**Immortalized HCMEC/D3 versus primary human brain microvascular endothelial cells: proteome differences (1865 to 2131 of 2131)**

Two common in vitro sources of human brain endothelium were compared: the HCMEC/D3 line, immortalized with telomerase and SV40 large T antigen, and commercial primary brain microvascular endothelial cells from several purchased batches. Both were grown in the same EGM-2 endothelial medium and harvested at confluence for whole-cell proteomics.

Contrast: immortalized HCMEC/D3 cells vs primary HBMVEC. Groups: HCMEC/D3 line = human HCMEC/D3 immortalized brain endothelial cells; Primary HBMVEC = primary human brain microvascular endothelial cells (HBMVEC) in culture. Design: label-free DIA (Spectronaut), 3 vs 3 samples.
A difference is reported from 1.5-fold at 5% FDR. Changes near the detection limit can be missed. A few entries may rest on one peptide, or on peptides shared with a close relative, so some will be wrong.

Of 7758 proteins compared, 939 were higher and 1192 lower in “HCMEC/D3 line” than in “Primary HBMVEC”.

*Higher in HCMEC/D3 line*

| Symbol | Description | Fold | Replicates agreeing |
| --- | --- | --- | --- |
| ECHDC1 | Ethylmalonyl-CoA decarboxylase | 1.5x | 3/3 |
| TCEA2 | Transcription elongation factor A protein 2 | 1.5x | 3/3 |
| SLC25A10 | Mitochondrial dicarboxylate carrier | 1.5x | 3/3 |
| PARP1 | Poly [ADP-ribose] polymerase 1 | 1.5x | 3/3 |
| CCDC88A | Girdin | 1.5x | 3/3 |
| TRIP12 | E3 ubiquitin-protein ligase TRIP12 | 1.5x | 3/3 |
| ARHGAP23 | Rho GTPase-activating protein 23 | 1.5x | 3/3 |

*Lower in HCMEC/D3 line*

| Gene | Protein | Fold | Replicates agreeing |
| --- | --- | --- | --- |
| DGLUCY | D-glutamate cyclase, mitochondrial | 1.7x | 3/3 |
| MTMR12 | Myotubularin-related protein 12 | 1.7x | 3/3 |
| LDAH | Lipid droplet-associated hydrolase | 1.7x | 3/3 |
| TMSB4X | Thymosin beta-4 | 1.7x | 3/3 |
| ERP44 | Endoplasmic reticulum resident protein 44 | 1.7x | 3/3 |
| TOMM20 | Mitochondrial import receptor subunit TOM20 homolog | 1.7x | 3/3 |
| CD40 | Tumor necrosis factor receptor superfamily member 5 | 1.7x | 3/3 |
| CBR3 | Carbonyl reductase [NADPH] 3 | 1.7x | 3/3 |
| SIL1 | Nucleotide exchange factor SIL1 | 1.7x | 3/3 |
| DPAGT1 | UDP-N-acetylglucosamine--dolichyl-phosphate N-acetylglucosaminephosphotransferase | 1.7x | 3/3 |
| FKBP10 | Peptidyl-prolyl cis-trans isomerase FKBP10 | 1.7x | 3/3 |
| MCUB | Calcium uniporter regulatory subunit MCUb, mitochondrial | 1.7x | 3/3 |
| SEC11C | Signal peptidase complex catalytic subunit SEC11C | 1.7x | 3/3 |
| SEC23A | Protein transport protein Sec23A | 1.7x | 3/3 |
| PEDS1 | Plasmanylethanolamine desaturase 1 | 1.7x | 2/2 |
| EML3 | Echinoderm microtubule-associated protein-like 3 | 1.7x | 3/3 |
| FLT1 | Vascular endothelial growth factor receptor 1 | 1.7x | 3/3 |
| SLC23A2 | Solute carrier family 23 member 2 | 1.7x | 3/3 |
| NAGPA | N-acetylglucosamine-1-phosphodiester alpha-N-acetylglucosaminidase | 1.7x | 3/3 |
| ANXA6 | Annexin A6 | 1.7x | 3/3 |
| CELF2 | CUGBP Elav-like family member 2 | 1.7x | 3/3 |
| ULK3 | Serine/threonine-protein kinase ULK3 | 1.7x | 3/3 |
| ANO10 | Anoctamin-10 | 1.7x | 3/3 |
| DDAH2 | Putative hydrolase DDAH2 | 1.7x | 3/3 |
| VAV2 | Guanine nucleotide exchange factor VAV2 | 1.7x | 3/3 |
| TAOK2 | Serine/threonine-protein kinase TAO2 | 1.7x | 3/3 |
| WLS | Protein wntless homolog | 1.7x | 3/3 |
| ANXA4 | Annexin A4 | 1.7x | 3/3 |
| NCLN | BOS complex subunit NCLN | 1.7x | 3/3 |
| PCCA | Propionyl-CoA carboxylase alpha chain, mitochondrial | 1.7x | 3/3 |
| TYMS | Thymidylate synthase | 1.7x | 3/3 |
| TBC1D13 | TBC1 domain family member 13 | 1.7x | 3/3 |
| PPTC7 | Protein phosphatase PTC7 homolog | 1.7x | 3/3 |
| ALS2 | Alsin | 1.7x | 3/3 |
| MTMR6 | Phosphatidylinositol-3,5-bisphosphate 3-phosphatase MTMR6 | 1.7x | 3/3 |
| ITPR2 | Inositol 1,4,5-trisphosphate-gated calcium channel ITPR2 | 1.7x | 3/3 |
| RAB15 | Ras-related protein Rab-15 | 1.7x | 3/3 |
| ATOX1 | Copper transport protein ATOX1 | 1.7x | 2/2 |
| GTF2E2 | Transcription initiation factor IIE subunit beta | 1.7x | 3/3 |
| TNFAIP8L3 | Tumor necrosis factor alpha-induced protein 8-like protein 3 | 1.7x | 3/3 |
| PPP1R13B | Apoptosis-stimulating of p53 protein 1 | 1.7x | 3/3 |
| CNOT7 | CCR4-NOT transcription complex subunit 7 | 1.7x | 3/3 |
| SPHK1 | Sphingosine kinase 1 | 1.6x | 3/3 |
| ARMC10 | Armadillo repeat-containing protein 10 | 1.6x | 3/3 |
| ATP6V1A | V-type proton ATPase catalytic subunit A | 1.6x | 3/3 |
| AP2A1 | AP-2 complex subunit alpha-1 | 1.6x | 3/3 |
| GNAI2 | Guanine nucleotide-binding protein G(i) subunit alpha-2 | 1.6x | 3/3 |
| POGLUT1 | Protein O-glucosyltransferase 1 | 1.6x | 3/3 |
| PDE2A | cGMP-dependent 3',5'-cyclic phosphodiesterase | 1.6x | 2/2 |
| MTMR10 | Myotubularin-related protein 10 | 1.6x | 3/3 |
| GTF2E1 | General transcription factor IIE subunit 1 | 1.6x | 3/3 |
| EXOC6 | Exocyst complex component 6 | 1.6x | 3/3 |
| TMED10 | Transmembrane emp24 domain-containing protein 10 | 1.6x | 3/3 |
| DNASE2 | Deoxyribonuclease-2-alpha | 1.6x | 2/2 |
| ARHGEF12 | Rho guanine nucleotide exchange factor 12 | 1.6x | 3/3 |
| TMEM163 | Transmembrane protein 163 | 1.6x | 3/3 |
| CAPNS1 | Calpain small subunit 1 | 1.6x | 3/3 |
| EIF4EBP1 | Eukaryotic translation initiation factor 4E-binding protein 1 | 1.6x | 3/3 |
| LIX1L | LIX1-like protein | 1.6x | 3/3 |
| TPM4 | Tropomyosin alpha-4 chain | 1.6x | 3/3 |
| WRN | Bifunctional 3'-5' exonuclease/ATP-dependent helicase WRN | 1.6x | 3/3 |
| SLC25A20 | Mitochondrial carnitine/acylcarnitine carrier protein | 1.6x | 3/3 |
| EPN1 | Epsin-1 | 1.6x | 3/3 |
| UTRN | Utrophin | 1.6x | 3/3 |
| EXD2 | Exonuclease 3'-5' domain-containing protein 2 | 1.6x | 3/3 |
| APOL2 | Apolipoprotein L2 | 1.6x | 3/3 |
| BICD1 | Protein bicaudal D homolog 1 | 1.6x | 3/3 |
| COPG1 | Coatomer subunit gamma-1 | 1.6x | 3/3 |
| PTGR1 | Prostaglandin reductase 1 | 1.6x | 3/3 |
| GSDMD | Gasdermin-D | 1.6x | 3/3 |
| LMAN2 | Vesicular integral-membrane protein VIP36 | 1.6x | 3/3 |
| BTBD2 | BTB/POZ domain-containing protein 2 | 1.6x | 3/3 |
| CD47 | Leukocyte surface antigen CD47 | 1.6x | 3/3 |
| EEA1 | Early endosome antigen 1 | 1.6x | 3/3 |
| KDELR2 | ER lumen protein-retaining receptor 2 | 1.6x | 3/3 |
| NCOA7 | Nuclear receptor coactivator 7 | 1.6x | 3/3 |
| BPNT2 | Golgi-resident adenosine 3',5'-bisphosphate 3'-phosphatase | 1.6x | 3/3 |
| NNT | NAD(P) transhydrogenase, mitochondrial | 1.6x | 3/3 |
| CHPF2 | Chondroitin sulfate glucuronyltransferase | 1.6x | 3/3 |
| LSM1 | U6 snRNA-associated Sm-like protein LSm1 | 1.6x | 3/3 |
| ASXL2 | Putative Polycomb group protein ASXL2 | 1.6x | 3/3 |
| DOCK1 | Dedicator of cytokinesis protein 1 | 1.6x | 3/3 |
| AGRN | Agrin | 1.6x | 2/2 |
| OSTC | Oligosaccharyltransferase complex subunit OSTC | 1.6x | 3/3 |
| SERPINB8 | Serpin B8 | 1.6x | 3/3 |
| PRAF2 | PRA1 family protein 2 | 1.6x | 3/3 |
| DYM | Dymeclin | 1.6x | 3/3 |
| TMX4 | Thioredoxin-related transmembrane protein 4 | 1.6x | 3/3 |
| PLCH1 | 1-phosphatidylinositol 4,5-bisphosphate phosphodiesterase eta-1 | 1.6x | 3/3 |
| HEBP1 | Heme-binding protein 1 | 1.6x | 3/3 |
| PTDSS2 | Phosphatidylserine synthase 2 | 1.6x | 3/3 |
| BORCS6 | BLOC-1-related complex subunit 6 | 1.6x | 3/3 |
| CHAC2 | Glutathione-specific gamma-glutamylcyclotransferase 2 | 1.6x | 3/3 |
| MYDGF | Myeloid-derived growth factor | 1.6x | 3/3 |
| ARHGEF7 | Rho guanine nucleotide exchange factor 7 | 1.6x | 3/3 |
| HM13 | Signal peptide peptidase | 1.6x | 3/3 |
| ARMCX3 | Armadillo repeat-containing X-linked protein 3 | 1.6x | 3/3 |
| BCAR1 | Breast cancer anti-estrogen resistance protein 1 | 1.6x | 3/3 |
| UGGT2 | UDP-glucose:glycoprotein glucosyltransferase 2 | 1.6x | 3/3 |
| DCHS1 | Protocadherin-16 | 1.6x | 3/3 |
| VPS13C | Intermembrane lipid transfer protein VPS13C | 1.6x | 3/3 |
| SH3GLB1 | Endophilin-B1 | 1.6x | 3/3 |
| HLA-E | HLA class I histocompatibility antigen, alpha chain E | 1.6x | 3/3 |
| RIOX1 | Ribosomal oxygenase 1 | 1.6x | 3/3 |
| MANF | Mesencephalic astrocyte-derived neurotrophic factor | 1.6x | 3/3 |
| GALK1 | Galactokinase | 1.6x | 3/3 |
| FYN | Tyrosine-protein kinase Fyn | 1.6x | 3/3 |
| MGST1 | Microsomal glutathione S-transferase 1 | 1.6x | 3/3 |
| MTMR2 | Phosphatidylinositol-3,5-bisphosphate 3-phosphatase MTMR2 | 1.6x | 3/3 |
| MAN1B1 | Endoplasmic reticulum mannosyl-oligosaccharide 1,2-alpha-mannosidase | 1.6x | 3/3 |
| CEMIP2 | Cell surface hyaluronidase CEMIP2 | 1.6x | 3/3 |
| PODXL | Podocalyxin | 1.6x | 3/3 |
| CUL7 | Cullin-7 | 1.6x | 3/3 |
| RRP8 | Ribosomal RNA-processing protein 8 | 1.6x | 3/3 |
| PGPEP1 | Pyroglutamyl-peptidase 1 | 1.6x | 3/3 |
| MAP1S | Microtubule-associated protein 1S | 1.6x | 3/3 |
| DERA | Deoxyribose-phosphate aldolase | 1.6x | 3/3 |
| ARCN1 | Coatomer subunit delta | 1.6x | 3/3 |
| CTU1 | Cytoplasmic tRNA 2-thiolation protein 1 | 1.6x | 3/3 |
| CAT | Catalase | 1.6x | 3/3 |
| CYTH2 | Cytohesin-2 | 1.6x | 3/3 |
| PKN1 | Serine/threonine-protein kinase N1 | 1.6x | 3/3 |
| PTDSS1 | Phosphatidylserine synthase 1 | 1.6x | 3/3 |
| PNKP | Bifunctional polynucleotide phosphatase/kinase | 1.6x | 3/3 |
| ATP6V1G1 | V-type proton ATPase subunit G 1 | 1.6x | 3/3 |
| CDC34 | Ubiquitin-conjugating enzyme E2 R1 | 1.6x | 3/3 |
| TBC1D2B | TBC1 domain family member 2B | 1.6x | 3/3 |
| STT3A | Dolichyl-diphosphooligosaccharide--protein glycosyltransferase subunit STT3A | 1.6x | 3/3 |
| ALDH4A1 | Delta-1-pyrroline-5-carboxylate dehydrogenase, mitochondrial | 1.6x | 3/3 |
| SLC7A6 | Y+L amino acid transporter 2 | 1.6x | 3/3 |
| RSAD1 | Radical S-adenosyl methionine domain-containing protein 1, mitochondrial | 1.6x | 3/3 |
| OXA1L | Mitochondrial inner membrane protein OXA1L | 1.6x | 3/3 |
| CHFR | E3 ubiquitin-protein ligase CHFR | 1.6x | 3/3 |
| ARHGEF1 | Rho guanine nucleotide exchange factor 1 | 1.6x | 3/3 |
| GAMT | Guanidinoacetate N-methyltransferase | 1.6x | 3/3 |
| BAG5 | BAG family molecular chaperone regulator 5 | 1.6x | 3/3 |
| NPC2 | NPC intracellular cholesterol transporter 2 | 1.6x | 3/3 |
| CYSTM1 | Cysteine-rich and transmembrane domain-containing protein 1 | 1.6x | 3/3 |
| S100A13 | Protein S100-A13 | 1.6x | 3/3 |
| PSME4 | Proteasome activator complex subunit 4 | 1.6x | 3/3 |
| RAB3D | Ras-related protein Rab-3D | 1.6x | 3/3 |
| CRYZ | Quinone oxidoreductase | 1.6x | 3/3 |
| SPTBN2 | Spectrin beta chain, non-erythrocytic 2 | 1.6x | 3/3 |
| SLC66A2 | Solute carrier family 66 member 2 | 1.6x | 3/3 |
| TALDO1 | Transaldolase | 1.6x | 3/3 |
| VIPAS39 | Spermatogenesis-defective protein 39 homolog | 1.6x | 3/3 |
| Q6ZSR9 | Uncharacterized protein FLJ45252 | 1.6x | 3/3 |
| CALR | Calreticulin | 1.6x | 3/3 |
| ZZEF1 | Zinc finger ZZ-type and EF-hand domain-containing protein 1 | 1.6x | 3/3 |
| UXS1 | UDP-glucuronic acid decarboxylase 1 | 1.6x | 3/3 |
| STIM1 | Stromal interaction molecule 1 | 1.6x | 3/3 |
| ANKS1B | Ankyrin repeat and sterile alpha motif domain-containing protein 1B | 1.6x | 3/3 |
| MAP3K3 | Mitogen-activated protein kinase kinase kinase 3 | 1.6x | 3/3 |
| NMT2 | Glycylpeptide N-tetradecanoyltransferase 2 | 1.6x | 3/3 |
| REXO2 | Oligoribonuclease, mitochondrial | 1.6x | 3/3 |
| HCLS1 | Hematopoietic lineage cell-specific protein | 1.6x | 3/3 |
| ISOC1 | Isochorismatase domain-containing protein 1 | 1.6x | 3/3 |
| EGFL7 | Epidermal growth factor-like protein 7 | 1.6x | 3/3 |
| SLC33A1 | Acetyl-coenzyme A transporter 1 | 1.6x | 2/2 |
| PAPSS1 | Bifunctional 3'-phosphoadenosine 5'-phosphosulfate synthase 1 | 1.6x | 3/3 |
| RIOK3 | Serine/threonine-protein kinase RIO3 | 1.6x | 3/3 |
| NARS2 | Asparaginyl-tRNA synthetase | 1.6x | 3/3 |
| MSN | Moesin | 1.6x | 3/3 |
| ABCB8 | Mitochondrial potassium channel ATP-binding subunit | 1.6x | 3/3 |
| SEC31A | Protein transport protein Sec31A | 1.6x | 3/3 |
| MYO1E | Unconventional myosin-Ie | 1.6x | 3/3 |
| ADGRL2 | Adhesion G protein-coupled receptor L2 | 1.6x | 3/3 |
| MIF4GD | MIF4G domain-containing protein | 1.6x | 2/2 |
| DECR2 | Peroxisomal 2,4-dienoyl-CoA reductase [(3E)-enoyl-CoA-producing] | 1.6x | 3/3 |
| IMPACT | Protein IMPACT | 1.6x | 3/3 |
| UNC13B | Protein unc-13 homolog B | 1.6x | 3/3 |
| CHID1 | Chitinase domain-containing protein 1 | 1.6x | 3/3 |
| ASCC3 | Activating signal cointegrator 1 complex subunit 3 | 1.6x | 3/3 |
| CSRP1 | Cysteine and glycine-rich protein 1 | 1.6x | 3/3 |
| TMED1 | Transmembrane emp24 domain-containing protein 1 | 1.6x | 3/3 |
| PEPD | Xaa-Pro dipeptidase | 1.6x | 3/3 |
| BLOC1S4 | Biogenesis of lysosome-related organelles complex 1 subunit 4 | 1.6x | 3/3 |
| FAM162A | Protein FAM162A | 1.6x | 3/3 |
| TDP1 | Tyrosyl-DNA phosphodiesterase 1 | 1.6x | 3/3 |
| PLCG2 | 1-phosphatidylinositol 4,5-bisphosphate phosphodiesterase gamma-2 | 1.6x | 3/3 |
| PXN | Paxillin | 1.6x | 3/3 |
| HEXB | Beta-hexosaminidase subunit beta | 1.6x | 3/3 |
| MROH1 | Maestro heat-like repeat-containing protein family member 1 | 1.5x | 3/3 |
| FHOD1 | FH1/FH2 domain-containing protein 1 | 1.5x | 3/3 |
| TMEM9 | Proton-transporting V-type ATPase complex assembly regulator TMEM9 | 1.5x | 3/3 |
| FEZ2 | Fasciculation and elongation protein zeta-2 | 1.5x | 3/3 |
| TM9SF2 | Transmembrane 9 superfamily member 2 | 1.5x | 3/3 |
| AAK1 | AP2-associated protein kinase 1 | 1.5x | 3/3 |
| CCM2 | Cerebral cavernous malformations 2 protein | 1.5x | 3/3 |
| ACAT1 | Acetyl-CoA acetyltransferase, mitochondrial | 1.5x | 3/3 |
| HRAS | GTPase HRas | 1.5x | 3/3 |
| FMC1 | Protein FMC1 homolog | 1.5x | 3/3 |
| RPS27L | Ribosomal protein eS27-like | 1.5x | 3/3 |
| PLA2G7 | Platelet-activating factor acetylhydrolase | 1.5x | 3/3 |
| FRMD4B | FERM domain-containing protein 4B | 1.5x | 3/3 |
| ETHE1 | Persulfide dioxygenase ETHE1, mitochondrial | 1.5x | 3/3 |
| OPA3 | Optic atrophy 3 protein | 1.5x | 3/3 |
| XPO7 | Exportin-7 | 1.5x | 3/3 |
| TGFBR2 | TGF-beta receptor type-2 | 1.5x | 3/3 |
| ABCC10 | ATP-binding cassette sub-family C member 10 | 1.5x | 3/3 |
| SLC35F6 | Solute carrier family 35 member F6 | 1.5x | 3/3 |
| LPCAT4 | Lysophospholipid acyltransferase LPCAT4 | 1.5x | 3/3 |
| NTN4 | Netrin-4 | 1.5x | 3/3 |
| LDB2 | LIM domain-binding protein 2 | 1.5x | 3/3 |
| LMAN1 | Protein ERGIC-53 | 1.5x | 3/3 |
| PRKACB | cAMP-dependent protein kinase catalytic subunit beta | 1.5x | 3/3 |
| TSPAN3 | Tetraspanin-3 | 1.5x | 3/3 |
| ARL6IP5 | PRA1 family protein 3 | 1.5x | 3/3 |
| TMEM192 | Transmembrane protein 192 | 1.5x | 3/3 |
| CORO1B | Coronin-1B | 1.5x | 3/3 |
| ITM2B | Integral membrane protein 2B | 1.5x | 3/3 |
| BET1L | BET1-like protein | 1.5x | 3/3 |
| TNKS1BP1 | 182 kDa tankyrase-1-binding protein | 1.5x | 3/3 |
| COPB1 | Coatomer subunit beta | 1.5x | 3/3 |
| PHLDB2 | Pleckstrin homology-like domain family B member 2 | 1.5x | 3/3 |
| MGAT2 | Alpha-1,6-mannosyl-glycoprotein 2-beta-N-acetylglucosaminyltransferase | 1.5x | 3/3 |
| SH3BGRL3 | SH3 domain-binding glutamic acid-rich-like protein 3 | 1.5x | 3/3 |
| PREX2 | Phosphatidylinositol 3,4,5-trisphosphate-dependent Rac exchanger 2 protein | 1.5x | 3/3 |
| NPEPL1 | Probable aminopeptidase NPEPL1 | 1.5x | 3/3 |
| GPR107 | Protein GPR107 | 1.5x | 3/3 |
| APIP | Methylthioribulose-1-phosphate dehydratase | 1.5x | 3/3 |
| CANX | Calnexin | 1.5x | 3/3 |
| ERLIN2 | Erlin-2 | 1.5x | 3/3 |
| FKBP2 | Peptidyl-prolyl cis-trans isomerase FKBP2 | 1.5x | 3/3 |
| MPST | 3-mercaptopyruvate sulfurtransferase | 1.5x | 3/3 |
| PBXIP1 | Pre-B-cell leukemia transcription factor-interacting protein 1 | 1.5x | 3/3 |
| LAMA5 | Laminin subunit alpha-5 | 1.5x | 3/3 |
| PGGT1B | Geranylgeranyl transferase type-1 subunit beta | 1.5x | 3/3 |
| BCR | Breakpoint cluster region protein | 1.5x | 3/3 |
| GJA1 | Gap junction alpha-1 protein | 1.5x | 3/3 |
| PRR14 | Proline-rich protein 14 | 1.5x | 3/3 |
| SPR | Sepiapterin reductase | 1.5x | 3/3 |
| MVB12A | Multivesicular body subunit 12A | 1.5x | 3/3 |
| CCS | Copper chaperone for superoxide dismutase | 1.5x | 3/3 |
| P4HA1 | Prolyl 4-hydroxylase subunit alpha-1 | 1.5x | 3/3 |
| KLHL4 | Kelch-like protein 4 | 1.5x | 3/3 |
| PDLIM4 | PDZ and LIM domain protein 4 | 1.5x | 3/3 |
| ETV6 | Transcription factor ETV6 | 1.5x | 3/3 |
| PKIA | cAMP-dependent protein kinase inhibitor alpha | 1.5x | 3/3 |
| SELENOK | Selenoprotein K | 1.5x | 3/3 |
| APMAP | Adipocyte plasma membrane-associated protein | 1.5x | 3/3 |
| CAMLG | Guided entry of tail-anchored proteins factor CAMLG | 1.5x | 3/3 |
| ZFPL1 | Zinc finger protein-like 1 | 1.5x | 3/3 |
| SSR4 | Translocon-associated protein subunit delta | 1.5x | 3/3 |
| UFM1 | Ubiquitin-fold modifier 1 | 1.5x | 3/3 |
| DGKA | Diacylglycerol kinase alpha | 1.5x | 3/3 |
| CRELD2 | Protein disulfide isomerase CRELD2 | 1.5x | 3/3 |
| ACTN4 | Alpha-actinin-4 | 1.5x | 3/3 |
| MCEE | Methylmalonyl-CoA epimerase, mitochondrial | 1.5x | 3/3 |
| SEC11A | Signal peptidase complex catalytic subunit SEC11A | 1.5x | 3/3 |
| MTMR9 | Myotubularin-related protein 9 | 1.5x | 3/3 |
| SORBS2 | Sorbin and SH3 domain-containing protein 2 | 1.5x | 3/3 |
| MEX3D | RNA-binding protein MEX3D | 1.5x | 3/3 |
| POLR1F | DNA-directed RNA polymerase I subunit RPA43 | 1.5x | 3/3 |
| CRACD | Capping protein-inhibiting regulator of actin dynamics | 1.5x | 3/3 |
| MAP4K5 | Mitogen-activated protein kinase kinase kinase kinase 5 | 1.5x | 3/3 |
| DYNC1H1 | Cytoplasmic dynein 1 heavy chain 1 | 1.5x | 3/3 |
| MRPL22 | Large ribosomal subunit protein uL22m | 1.5x | 3/3 |
| GOLIM4 | Golgi integral membrane protein 4 | 1.5x | 2/2 |
| WASHC4 | WASH complex subunit 4 | 1.5x | 3/3 |